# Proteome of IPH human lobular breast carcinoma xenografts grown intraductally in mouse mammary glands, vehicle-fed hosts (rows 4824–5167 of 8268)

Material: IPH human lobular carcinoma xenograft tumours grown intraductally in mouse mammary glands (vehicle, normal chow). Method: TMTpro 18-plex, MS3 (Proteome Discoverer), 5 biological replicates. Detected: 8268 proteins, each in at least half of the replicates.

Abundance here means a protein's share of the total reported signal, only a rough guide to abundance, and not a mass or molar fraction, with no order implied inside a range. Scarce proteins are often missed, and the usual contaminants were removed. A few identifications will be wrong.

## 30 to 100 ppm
AASS from Homo sapiens; Acadsb from Mus musculus; ACBD7 from Homo sapiens; Acox3 from Mus musculus; Acss2 from Mus musculus; Acyp1 from Mus musculus; Adhfe1 from Mus musculus; AGA from Homo sapiens; Ak1 from Mus musculus; ALOX5 from Homo sapiens; Apod from Mus musculus; Arhgef6 from Mus musculus; ARIH1 from Homo sapiens; Arl8a from Mus musculus; ARRDC1 from Homo sapiens; Art3 from Mus musculus; Asf1a from Mus musculus; ASPSCR1 from Homo sapiens; Asrgl1 from Mus musculus; Atp5f1a from Mus musculus; ATP5F1B from Homo sapiens; ATP5F1D from Homo sapiens; ATP6AP2 from Homo sapiens; Atp6v1a from Mus musculus; B4GALT1 from Homo sapiens; Babam2 from Mus musculus; Bcl2l13 from Mus musculus; BDH2 from Homo sapiens.
BLOC1S3 from Homo sapiens; BNIP1 from Homo sapiens; BRAT1 from Homo sapiens; BST2 from Homo sapiens; C19orf53 from Homo sapiens; C8orf33 from Homo sapiens; Casp8 from Mus musculus; CBS from Homo sapiens; CCDC149 from Homo sapiens; CCS from Homo sapiens; Cd93 from Mus musculus; CD99L2 from Homo sapiens; Cdh1 from Mus musculus; Cdh5 from Mus musculus; CDK16 from Homo sapiens; CDK5 from Homo sapiens; CDK7 from Homo sapiens; CDKN1B from Homo sapiens; Cenpv from Mus musculus; CEP170B from Homo sapiens; CFAP298 from Homo sapiens; Cfdp1 from Mus musculus; CHD1L from Homo sapiens; Chil3 from Mus musculus; CHP1 from Homo sapiens; CIAO2A from Homo sapiens; Clmp from Mus musculus; CLNS1A from Homo sapiens.
Cltc from Mus musculus; Commd4 from Mus musculus; COMMD8 from Homo sapiens; COPRS from Homo sapiens; COPS8 from Homo sapiens; Coq9 from Mus musculus; CRBN from Homo sapiens; Crip1 from Mus musculus; CRTC2 from Homo sapiens; CSNK2A2 from Homo sapiens; CSTF2 from Homo sapiens; Cttn from Mus musculus; CUSTOS from Homo sapiens; CXorf38 from Homo sapiens; CXXC1 from Homo sapiens; Cyth4 from Mus musculus; Dazap1 from Mus musculus; DCK from Homo sapiens; DCTN6 from Homo sapiens; DDB1 from Homo sapiens; DDX47 from Homo sapiens; Dek from Mus musculus; DHRS4 from Homo sapiens; Dhrs7b from Mus musculus; Dkc1 from Mus musculus; DLG1 from Homo sapiens; Dmtn from Mus musculus; DNAJB1 from Homo sapiens.
DOCK7 from Homo sapiens; DTD1 from Homo sapiens; Eci3 from Mus musculus; EEF2K from Homo sapiens; EFCAB7 from Homo sapiens; EMC4 from Homo sapiens; EMC8 from Homo sapiens; EML3 from Homo sapiens; Endod1 from Mus musculus; ENG from Homo sapiens; ENGASE from Homo sapiens; ERBIN from Homo sapiens; Esam from Mus musculus; Ethe1 from Mus musculus; EXOC6B from Homo sapiens; EXOSC6 from Homo sapiens; FAM169A from Homo sapiens; FAM174A from Homo sapiens; FASTKD2 from Homo sapiens; FBLL1 from Homo sapiens; Fcgr2 from Mus musculus; Fech from Mus musculus; FIBP from Homo sapiens; FNTB from Homo sapiens; FYTTD1 from Homo sapiens; G3bp1 from Mus musculus; GAMT from Homo sapiens; GATB from Homo sapiens.
GCSH from Homo sapiens; GGCX from Homo sapiens; GGT1 from Homo sapiens; Gls from Mus musculus; GMPPA from Homo sapiens; GNG12 from Homo sapiens; GPATCH2 from Homo sapiens; Grcc10 from Mus musculus; Gripap1 from Mus musculus; Gsta4 from Mus musculus; Gtf2b from Mus musculus; GTPBP3 from Homo sapiens; GYG1 from Homo sapiens; Hagh from Mus musculus; HDHD5 from Homo sapiens; HELZ2 from Homo sapiens; HEXD from Homo sapiens; HMG20A from Homo sapiens; Hmox2 from Mus musculus; Hnrnpl from Mus musculus; HPCAL1 from Homo sapiens; Hsd17b11 from Mus musculus; Hspa9 from Mus musculus; HSPG2 from Homo sapiens; IAH1 from Homo sapiens; ICA1 from Homo sapiens; Idi1 from Mus musculus; Ifi205a from Mus musculus.
IGSF8 from Homo sapiens; Il6st from Mus musculus; IMPDH1 from Homo sapiens; IRAK4 from Homo sapiens; IRF9 from Homo sapiens; Itfg1 from Mus musculus; Itgb3 from Mus musculus; KDSR from Homo sapiens; KIF16B from Homo sapiens; KIF21A from Homo sapiens; KLC4 from Homo sapiens; Krt19 from Mus musculus; LACTB from Homo sapiens; Lama5 from Mus musculus; LAMB2 from Homo sapiens; LAMP1 from Homo sapiens; Lnpep from Mus musculus; LSM7 from Homo sapiens; Ltbp2 from Mus musculus; LTN1 from Homo sapiens; Lyrm4 from Mus musculus; Macf1 from Mus musculus; MAD2L1 from Homo sapiens; Man1a1 from Mus musculus; MAPDA from Homo sapiens; Mapre3 from Mus musculus; Med12 from Mus musculus; Mettl3 from Mus musculus.
MFN1 from Homo sapiens; MIA2 from Homo sapiens; MMGT1 from Homo sapiens; MMTAG2 from Homo sapiens; MPG from Homo sapiens; MROH1 from Homo sapiens; MRPL41 from Homo sapiens; Mrpl46 from Mus musculus; Mthfs from Mus musculus; MTMR3 from Homo sapiens; Mtres1 from Mus musculus; MYH10 from Homo sapiens; MYO19 from Homo sapiens; NAP1L1 from Homo sapiens; NAPB from Homo sapiens; Ndufa9 from Mus musculus; Ndufaf3 from Mus musculus; NFIX from Homo sapiens; NHLRC3 from Homo sapiens; Noc3l from Mus musculus; Npc2 from Mus musculus; Npr3 from Mus musculus; NR3C1 from Homo sapiens; Nt5c3a from Mus musculus; NTMT1 from Homo sapiens; NUP153 from Homo sapiens; NUP98 from Homo sapiens; OGFOD1 from Homo sapiens.
Osbpl11 from Mus musculus; OSBPL5 from Homo sapiens; OXA1L from Homo sapiens; PAK1IP1 from Homo sapiens; PALM3 from Homo sapiens; PAN2 from Homo sapiens; Parvb from Mus musculus; PCBD2 from Homo sapiens; PCMTD2 from Homo sapiens; PDK2 from Homo sapiens; PECR from Homo sapiens; PELO from Homo sapiens; PEX3 from Homo sapiens; PEX7 from Homo sapiens; Pfdn5 from Mus musculus; PFKFB4 from Homo sapiens; PHF5A from Homo sapiens; PIP4K2B from Homo sapiens; Pitpnb from Mus musculus; Pitpnc1 from Mus musculus; Plaa from Mus musculus; PML from Homo sapiens; PNPLA4 from Homo sapiens; PNPLA6 from Homo sapiens; POGLUT1 from Homo sapiens; POLR1F from Homo sapiens; Ppp1r13b from Mus musculus; Ppp1r14a from Mus musculus.
Prkab1 from Mus musculus; PRKCI from Homo sapiens; PRMT3 from Homo sapiens; PROM2 from Homo sapiens; Psma6 from Mus musculus; PSMA6 from Homo sapiens; Ptgfrn from Mus musculus; PTGR1 from Homo sapiens; PTGR3 from Homo sapiens; Ptk2 from Mus musculus; PTPRS from Homo sapiens; Q6ZSR9 (Uncharacterized protein FLJ45252) from Homo sapiens; Rab9a from Mus musculus; Ranbp3 from Mus musculus; RARS2 from Homo sapiens; RBM15 from Homo sapiens; RBMX2 from Homo sapiens; Rcsd1 from Mus musculus; RFC5 from Homo sapiens; RIC8A from Homo sapiens; RIOX1 from Homo sapiens; Rnpep from Mus musculus; ROCK1 from Homo sapiens; RPA2 from Homo sapiens; Rpl13 from Mus musculus; RPL14 from Homo sapiens; Rpl29 from Mus musculus; RPL36 from Homo sapiens.
RPP40 from Homo sapiens; RPS3A from Homo sapiens; RREB1 from Homo sapiens; RSBN1L from Homo sapiens; RUFY3 from Homo sapiens; RYBP from Homo sapiens; SAMD9L from Homo sapiens; Sardh from Mus musculus; Sart1 from Mus musculus; Sbds from Mus musculus; SDE2 from Homo sapiens; Sdhb from Mus musculus; SDHC from Homo sapiens; SEC61B from Homo sapiens; Septin2 from Mus musculus; SERF2 from Homo sapiens; SIRT3 from Homo sapiens; Slc16a1 from Mus musculus; SLC25A23 from Homo sapiens; SLC25A40 from Homo sapiens; SLC33A1 from Homo sapiens; SLC39A10 from Homo sapiens; SMAD2 from Homo sapiens; SMIM12 from Homo sapiens; SNAPIN from Homo sapiens; SNRNP200 from Homo sapiens; SNRPGP15 from Homo sapiens; SNX17 from Homo sapiens.
Sod3 from Mus musculus; SP110 from Homo sapiens; SRI from Homo sapiens; Sri from Mus musculus; SRSF4 from Homo sapiens; Steap4 from Mus musculus; STK24 from Homo sapiens; Sts from Mus musculus; Stx12 from Mus musculus; Stxbp2 from Mus musculus; Suds3 from Mus musculus; Swap70 from Mus musculus; Synpo from Mus musculus; SYTL4 from Homo sapiens; TAF4 from Homo sapiens; Taok1 from Mus musculus; Tax1bp1 from Mus musculus; TBC1D10A from Homo sapiens; TBC1D13 from Homo sapiens; Tbcc from Mus musculus; Tcof1 from Mus musculus; TECPR1 from Homo sapiens; TFCP2 from Homo sapiens; Thrsp from Mus musculus; TIMM21 from Homo sapiens; TIMM29 from Homo sapiens; TIMP2 from Homo sapiens; TM7SF2 from Homo sapiens.
Tmed10 from Mus musculus; Tmem109 from Mus musculus; TMEM87A from Homo sapiens; TMPO from Homo sapiens; Tomm34 from Mus musculus; TPP1 from Homo sapiens; TRMT5 from Homo sapiens; TRMT61A from Homo sapiens; TRPM4 from Homo sapiens; Tsfm from Mus musculus; TUBAL3 from Homo sapiens; Tubb6 from Mus musculus; TXNRD3 from Homo sapiens; UNC119B from Homo sapiens; Upf1 from Mus musculus; URB2 from Homo sapiens; Urod from Mus musculus; Uso1 from Mus musculus; USP4 from Homo sapiens; Vapa from Mus musculus; Vcam1 from Mus musculus; Vdac2 from Mus musculus; VPS13B from Homo sapiens; VPS4B from Homo sapiens; WDR26 from Homo sapiens; Wdr44 from Mus musculus; WDR46 from Homo sapiens; WDR54 from Homo sapiens.
WDR74 from Homo sapiens; WDSUB1 from Homo sapiens; WIPI2 from Homo sapiens; WIZ from Homo sapiens; Ybx3 from Mus musculus; ZER1 from Homo sapiens; ZFAND2B from Homo sapiens; ZNF330 from Homo sapiens.